**Homo sapiens PRR27, Proline-rich protein 27 [Q6MZM9]**

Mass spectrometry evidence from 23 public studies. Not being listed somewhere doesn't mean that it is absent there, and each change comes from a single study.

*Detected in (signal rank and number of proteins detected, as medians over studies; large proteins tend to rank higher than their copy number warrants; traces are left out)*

- salivary gland stones: no. 15 of 190 (2 studies, 12 to 18)
- tear fluid: no. 56 of 1800 (7 studies, 29 to 1600)
- dental plaque (microbial community with Homo sapiens): no. 180 of 2500 (1 study)
- saliva: no. 130 of 810 (6 studies, 47 to 230)
- ocular surface: no. 290 of 1600 (1 study)
- buccal epithelial cells: no. 170 of 440 (1 study)
- tear fluid and conjunctival cells: no. 330 of 1100 (1 study)
- sputum: no. 520 of 1800 (3 studies, 440 to 710)

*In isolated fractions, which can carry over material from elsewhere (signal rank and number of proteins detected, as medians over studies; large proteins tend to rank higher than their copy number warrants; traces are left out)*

- salivary pellicle, 3-min pellicle: no. 86 of 350 (1 study)
- salivary pellicle, pellicle: no. 120 of 430 (1 study)

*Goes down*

- FFPE salivary gland tissue from patients | salivary duct carcinoma vs non-tumoral tissue | 44x (n=3)